== Cecal contents metabolites in high-fat-fed 129S1 versus C57BL/6J mice (C18 negative-mode LC-MS) ==

Male mice of two inbred strains were fed a 60% fat diet for 12 weeks, and their cecal contents were then collected after a short fast. C57BL/6J mice become obese and insulin resistant on such a diet, whereas 129S1 mice resist metabolic syndrome. Both strains came from the same vendor, so differences reflect host genetics together with the gut microbiome that each strain carries. This reversed-phase negative-mode assay mainly captures free fatty acids, oxylipins and bile acids.

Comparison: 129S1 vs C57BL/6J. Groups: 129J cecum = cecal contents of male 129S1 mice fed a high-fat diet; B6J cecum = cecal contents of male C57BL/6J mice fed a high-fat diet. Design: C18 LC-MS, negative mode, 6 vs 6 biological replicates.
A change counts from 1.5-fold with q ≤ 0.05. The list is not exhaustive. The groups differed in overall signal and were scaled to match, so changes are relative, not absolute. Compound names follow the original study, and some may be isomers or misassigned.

Of 63 compounds compared, 9 were higher and 10 lower in “129J cecum” than in “B6J cecum”.

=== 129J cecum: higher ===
Tauromuricholic acid: 16x, 6/6 agree; 2-Hydroxystearic acid: 13x, 6/6 agree; 2-Hydroxyhexadecanoic acid: 9.3x, 5/6 agree; Nonadecanoic acid: 5.1x, 6/6 agree; Arachidic acid: 4.4x, 6/6 agree; 17-Methylstearic acid: 2.9x, 6/6 agree; Myristoleic acid: 2.7x, 6/6 agree; Stearic acid: 2.3x, 6/6 agree; Heptadecanoic acid: 1.7x, 6/6 agree.

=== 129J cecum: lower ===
Docosahexaenoic acid: 7.8x, 6/6 agree; 15-HETE: 7.7x, 6/6 agree; 3-Hydroxyoctanoic acid: 6.5x, 6/6 agree; Arachidonic acid: 6.5x, 6/6 agree; Eicosapentaenoic acid: 5.7x, 6/6 agree; Docosapentaenoic acid: 3.4x, 6/6 agree; Adrenic acid: 3.2x, 6/6 agree; 12-HETE: 3.1x, 5/6 agree; Eicosatrienoic acid: 2.4x, 6/6 agree; alpha-Muricholic acid: 2.1x, 6/6 agree.

Taurine-conjugated muricholic acid is much higher in the 129S1 cecum, while unconjugated alpha-muricholic acid is lower, consistent with less bacterial deconjugation. Long-chain saturated and 2-hydroxy fatty acids are higher, whereas polyunsaturated fatty acids (docosahexaenoic, arachidonic, eicosapentaenoic, docosapentaenoic and adrenic acids) and the HETEs derived from them are lower. Because the microbiome differs between strains, these contents cannot be attributed to host genes alone.